Title: Os08g0177700 Os08g0177700 protein, Oryza sativa

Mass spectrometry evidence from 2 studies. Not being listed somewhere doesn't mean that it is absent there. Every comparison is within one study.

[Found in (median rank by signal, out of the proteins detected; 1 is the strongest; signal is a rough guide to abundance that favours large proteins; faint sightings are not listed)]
cultured cells  no. 1000 of 1900 (1 study)
shoot (Oryza sativa with Rhizoctonia solani)  no. 1900 of 4300 (1 study)
shoot  no. 1900 of 4300 (1 study)